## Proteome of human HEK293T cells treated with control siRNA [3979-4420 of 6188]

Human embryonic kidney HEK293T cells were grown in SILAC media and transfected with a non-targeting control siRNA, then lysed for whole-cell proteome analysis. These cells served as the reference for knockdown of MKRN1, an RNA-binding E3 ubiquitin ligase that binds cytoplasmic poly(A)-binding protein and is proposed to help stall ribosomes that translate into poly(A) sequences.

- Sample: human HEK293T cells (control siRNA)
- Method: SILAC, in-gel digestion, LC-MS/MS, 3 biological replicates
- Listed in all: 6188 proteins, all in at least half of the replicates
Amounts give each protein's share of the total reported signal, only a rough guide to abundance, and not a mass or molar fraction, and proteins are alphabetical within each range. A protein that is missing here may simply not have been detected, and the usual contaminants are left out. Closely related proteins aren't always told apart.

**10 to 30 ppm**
Gene	Accession
ABHD5	Q8WTS1
AKAP17A	Q02040
ANO6	Q4KMQ2
APC	P25054
ARL8A	Q96BM9
ATOX1	O00244
AVEN	Q9NQS1
BACC1	Q8IXM2
BCAP29	Q9UHQ4
CDK13	Q14004
CENPE	Q02224
COMMD2	Q86X83
COX6B1	P14854
CTNNAL1	Q9UBT7
DDHD1	Q8NEL9
DGUOK	Q16854
DHODH	Q02127
DLGAP5	Q15398
DMD	P11532
DNAJB4	Q9UDY4
EFNB2	P52799
EPHX2	P34913
ERCC1	P07992
ERCC3	P19447
FAM107B	Q9H098
FHIT	P49789
FNBP1L	Q5T0N5
GGCX	P38435
GIT2	Q14161
GSE1	Q14687
HERC5	Q9UII4
HIGD2A	Q9BW72
HINT3	Q9NQE9
HMG20A	Q9NP66
HPS6	Q86YV9
HSPE1-MOB4	S4R3N1
IFRD1	O00458
IPO13	O94829
KIAA2013	Q8IYS2
KMT2B	Q9UMN6
LAMTOR2	Q9Y2Q5
LGALS3BP	Q08380
MAPT	P10636
MED24	O75448
MED8	Q96G25
MFN1	Q8IWA4
MIER1	Q8N108
MMACHC	Q9Y4U1
MPHOSPH8	Q99549
MRPL57	Q9BQC6
MRPS18A	Q9NVS2
MTA3	Q9BTC8
MTCH1	Q9NZJ7
MTMR9	Q96QG7
NCOR2	Q9Y618
NDUFS7	O75251
NDUFV1	P49821
NSMCE1	Q8WV22
NUF2	Q9BZD4
PAXX	Q9BUH6
PKMYT1	Q99640
PLK1	P53350
POLR2M	Q6EEV4
PPIL2	Q13356
RAB6B	Q9NRW1
RAB8B	Q92930
RBM6	P78332
RNF126	Q9BV68
RPS6KA5	O75582
RRP8	O43159
SIN3B	O75182
SKA3	Q8IX90
SLC25A4	P12235
SLC29A1	Q99808
SLC35B2	Q8TB61
SNRNP27	Q8WVK2
SQSTM1	Q13501
TAF10	Q12962
TBL3	Q12788
TCAF1	Q9Y4C2
TSPAN6	O43657
UBAC2	Q8NBM4
UBE2D1/UBE2D4	P51668
UBE2D2	P62837
ULK1	O75385
USP13	Q92995
VIPAS39	Q9H9C1
WDR6	Q9NNW5
YEATS2	Q9ULM3
ZBTB21	Q9ULJ3
ZMYM2	Q9UBW7

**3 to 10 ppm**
Symbol	Accession
ABI2	Q9NYB9
ABL2	P42684
ACADS	P16219
AGPAT1	Q99943
AKAP11	Q9UKA4
AKAP8	O43823
AKT1S1	Q96B36
ALG6	Q9Y672
ALG9	Q9H6U8
AMPH	P49418
ANAPC16	Q96DE5
ANAPC2	Q9UJX6
ANAPC4	Q9UJX5
APOBEC3F/APOBEC3D	Q8IUX4
APTX	Q7Z2E3
ARHGAP21	Q5T5U3
ARL6	Q9H0F7
ARL6IP4	Q66PJ3
ARPC1B	O15143
ARSA	P15289
ASL	P04424
ATPAF2	Q8N5M1
B2M	P61769
BAD	Q92934
BCAS3	Q9H6U6
BECN1	Q14457
BET1L	Q9NYM9
BIN1	O00499
BLOC1S1	P78537
BLOC1S3	Q6QNY0
BLOC1S4	Q9NUP1
BOLA3	Q53S33
BORCS5	Q969J3
BTN2A1	Q7KYR7
BUB1	O43683
C11orf54	Q9H0W9
C2orf49	Q9BVC5
C9orf72	Q96LT7
CAAP1	Q9H8G2
CABIN1	Q9Y6J0
CACTIN	Q8WUQ7
CACUL1	Q86Y37
CALCOCO1	Q9P1Z2
CARNMT1	Q8N4J0
CCDC32	Q9BV29
CCDC97	Q96F63
CCNB2	O95067
CD99L2	Q8TCZ2
CDC7	O00311
CDK2AP1	O14519
CECR2	Q9BXF3
CENPF	P49454
CEP131	Q9UPN4
CEP135	Q66GS9
CEP290	O15078
CEP350	Q5VT06
CHAF1A	Q13111
CHCHD2/CHCHD2P9	Q9Y6H1
CHDH	Q8NE62
CHEK1	O14757
CIC	Q96RK0
COL6A1	P12109
COMMD5	Q9GZQ3
CRCP	O75575
CRTC1	Q6UUV9
CSRP2	Q16527
CTU2	Q2VPK5
DACH1	Q9UI36
DAGLB	Q8NCG7
DCP1B	Q8IZD4
DENND6A	Q8IWF6
DGCR8	Q8WYQ5
DGKH	Q86XP1
DHRS11	Q6UWP2
DHRS2	Q13268
DHX34	Q14147
DNAJC21	Q5F1R6
DNASE2	O00115
DNM1	Q05193
DNMBP	Q6XZF7
DOCK9	Q9BZ29
DPH2	Q9BQC3
DROSHA	Q9NRR4
DSCC1	Q9BVC3
DUSP9	Q99956
ECD	O95905
EIF4ENIF1	Q9NRA8
ENDOD1	O94919
EPDR1	Q9UM22
EPN2	O95208
EPS8	Q12929
ERAP1	Q9NZ08
ERGIC2	Q96RQ1
ERLEC1	Q96DZ1
ERO1B	Q86YB8
EVPL	Q92817
F8A1	P23610
FAM120C	Q9NX05
FBRS	Q9HAH7
FLCN	Q8NFG4
FRG1	Q14331
GALE	Q14376
GALK2	Q01415
GATC	O43716
GCC1	Q96CN9
GEMIN7	Q9H840
GET1	O00258
GFER	P55789
GGT7	Q9UJ14
GLRX	P35754
GNAI1	P63096
GNAI2	P04899
GNL3L	Q9NVN8
GNPDA2	Q8TDQ7
GOLPH3	Q9H4A6
GOLT1B	Q9Y3E0
GON7	Q9BXV9
GPATCH1	Q9BRR8
GSK3B	P49841
GSKIP	Q9P0R6
GTF2H2C/GTF2H2	Q6P1K8
GTSE1	Q9NYZ3
GXYLT1	Q4G148
H1-4	P10412
HAUS2	Q9NVX0
HDAC8	Q9BY41
HEMK2	Q9Y5N5
HIGD1A	Q9Y241
HIRA	P54198
HMGA1	P17096
HMOX1	P09601
HPCAL1/HPCA/NCALD	P37235
HSD17B7	P56937
HSD17B8	Q92506
HTD2	P86397
ICMT	O60725
IER3IP1	Q9Y5U9
IFRD2	Q12894
IFT81	Q8WYA0
INIP	Q9NRY2
INPP5F	Q9Y2H2
INTS10	Q9NVR2
INTS12	Q96CB8
INTS6	Q9UL03
IP6K1	Q92551
ITCH	Q96J02
ITGA6	P23229
ITPR1	Q14643
JAM3	Q9BX67
JMJD1C	Q15652
KATNA1	O75449
KATNB1	Q9BVA0
KIF7	Q2M1P5
KNL1	Q8NG31
KXD1	Q9BQD3
L1RE1	Q9UN81
LAMC1	P11047
LEMD2	Q8NC56
LHPP	Q9H008
LMF1	Q96S06
LRCH2	Q5VUJ6
LRRC1	Q9BTT6
LRRFIP2	Q9Y608
LRSAM1	Q6UWE0
MAGED1	Q9Y5V3
MAP2K6	P52564
MAP2K7	O14733
MAP3K7	O43318
MAP7D3	Q8IWC1
MAX	P61244
MBOAT7	Q96N66
MEAF6	Q9HAF1
MED18	Q9BUE0
MED22	Q15528
MED27	Q6P2C8
MED30	Q96HR3
MEN1	O00255
METTL2B	Q6P1Q9
MGA	Q8IWI9
MGAT2	Q10469
MGST3	O14880
MIOS	Q9NXC5
MNAT1	P51948
MOB2	Q70IA6
MOCOS	Q96EN8
MPDZ	O75970
MPRIP	Q6WCQ1
MPZL1	O95297
MRFAP1	Q9Y605
MRPL32	Q9BYC8
MRPS12	O15235
MT-ATP6	P00846
MTMR12	Q9C0I1
MVB12A	Q96EY5
MVK	Q03426
MYBL2	P10244
NDUFC2/NDUFC2-KCTD14	O95298
NEBL	O76041
NECAP1	Q8NC96
NES	P48681
NFKB1	P19838
NFXL1	Q6ZNB6
NIBAN1	Q9BZQ8
NIFK	Q9BYG3
NMT2	O60551
NRF1	Q16656
NSA2	O95478
NSMCE4A	Q9NXX6
NUP42	O15504
ORMDL3	Q8N138
OSTC	Q9NRP0
OVCA2	Q8WZ82
PARP2	Q9UGN5
PDCL	Q13371
PDE4DIP	Q5VU43
PDE6D	O43924
PDRG1	Q9NUG6
PDZD8	Q8NEN9
PEX1	O43933
PEX16	Q9Y5Y5
PIGU	Q9H490
PLA2G4A	P47712
PLCG2	P16885
POLE2	P56282
POLR2D	O15514
POLR2G	P62487
POLR2I	P36954
POLR2L	P62875
POMP	Q9Y244
PPIG	Q13427
PPP1R21	Q6ZMI0
PPP2CB	P62714
PPP2R5C	Q13362
PPP3R1	P63098
PRKAR2B	P31323
PRKCB	P05771
PRKD1	Q15139
PSEN1	P49768
PTPMT1	Q8WUK0
PTPN2	P17706
PXDN	Q92626
PXMP2	Q9NR77
RAB2B	Q8WUD1
RAB33B	Q9H082
RABEP2	Q9H5N1
RABGAP1L	Q5R372
RABGEF1	Q9UJ41
RANBP6	O60518
RANGRF	Q9HD47
RBM7	Q9Y580
RCC1L	Q96I51
RCL1	Q9Y2P8
REEP4	Q9H6H4
RETREG2	Q8NC44
REXO4	Q9GZR2
RIPK1	Q13546
RMC1	Q96DM3
RNGTT	O60942
RSRC1	Q96IZ7
SAMM50	Q9Y512
SCAF1	Q9H7N4
SCFD2	Q8WU76
SEC14L2	O76054
SECISBP2	Q96T21
SFXN2	Q96NB2
SGSH	P51688
SH3BGRL2	Q9UJC5
SHCBP1	Q8NEM2
SLC1A4	P43007
SLC44A1	Q8WWI5
SLC4A2	P04920
SMAD2	Q15796
SMAD4	Q13485
SMCR8	Q8TEV9
SMG5	Q9UPR3
SMPDL3B	Q92485
SNAP47	Q5SQN1
SNX15	Q9NRS6
SNX17	Q15036
SORT1	Q99523
SPG11	Q96JI7
SPTLC2	O15270
SRBD1	Q8N5C6
SSNA1	O43805
STK3	Q13188
SUZ12	Q15022
SYNE2	Q8WXH0
SYNGR1	O43759
SYNJ2	O15056
SYVN1	Q86TM6
TACC1	O75410
TAF5	Q15542
TAF6L	Q9Y6J9
TAF8	Q7Z7C8
TATDN3	Q17R31
TAX1BP3	O14907
TBPL1	P62380
TENM3	Q9P273
TFB2M	Q9H5Q4
THG1L	Q9NWX6
THTPA	Q9BU02
TIPIN	Q9BVW5
TLE4	Q04727
TMEM106B	Q9NUM4
TMEM11	P17152
TMEM230	Q96A57
TMEM256	Q8N2U0
TMEM68	Q96MH6
TMEM70	Q9BUB7
TMSB15B/TMSB15A	P0CG35
TMX4	Q9H1E5
TNFAIP8	O95379
TRAFD1	O14545
TRAPPC13	A5PLN9
TRAPPC2L	Q9UL33
TRIM65	Q6PJ69
TRIO	O75962
TRNAU1AP	Q9NX07
TSC22D2	O75157
TSEN34	Q9BSV6
TTC21B	Q7Z4L5
TTC39C	Q8N584
TTI2	Q6NXR4
TUBA4A	P68366
TUBE1	Q9UJT0
TUBGCP6	Q96RT7
TUT7	Q5VYS8
TYMS	P04818
UAP1L1	Q3KQV9
UBE2G1	P62253
UBIAD1	Q9Y5Z9
UBL5	Q9BZL1
UCKL1	Q9NWZ5
UEVLD	Q8IX04
UQCC2	Q9BRT2
UQCR10	Q9UDW1
USP16	Q9Y5T5
UXT	Q9UBK9
VMP1	Q96GC9
VPS37B	Q9H9H4
WAC	Q9BTA9
WDR55	Q9H6Y2
WDR73	Q6P4I2
WDR91	A4D1P6
WNK2	Q9Y3S1
YME1L1	Q96TA2
YPEL5	P62699
ZBTB10	Q96DT7
ZC3H7B	Q9UGR2
ZNF346	Q9UL40
ZNF703	Q9H7S9